**GH28348p (jp), Drosophila melanogaster**

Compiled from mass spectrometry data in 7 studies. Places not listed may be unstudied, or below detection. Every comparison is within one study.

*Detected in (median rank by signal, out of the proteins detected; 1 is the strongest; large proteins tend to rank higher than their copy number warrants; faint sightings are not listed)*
flight muscle — #560 of 2200 (1 study)
whole body — #1600 of 4900 (2 studies, 1200 to 2000)
prepupa — #3800 of 6900 (1 study)

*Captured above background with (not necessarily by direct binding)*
active TurboID-Rab2 Q65L vs inactive TurboID-Rab2 S20N — streptavidin pull-downs of biotinylated proteins from flies with pan-neuronal expression of TurboID-Rab2 — 5.1× (n=4)
Ctr9L pull-down vs GFP control — anti-FLAG pull-downs from whole adult Drosophila melanogaster flies expressing tagged tPAF subunits vs anti-FLAG pull-downs from whole adult Drosophila melanogaster flies expressing 3xFLAG-3xV5-GFP-NLS — 2.6× (n=5)

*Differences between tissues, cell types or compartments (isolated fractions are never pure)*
jump muscle vs flight muscle — Drosophila melanogaster — 2.2× higher (n=2)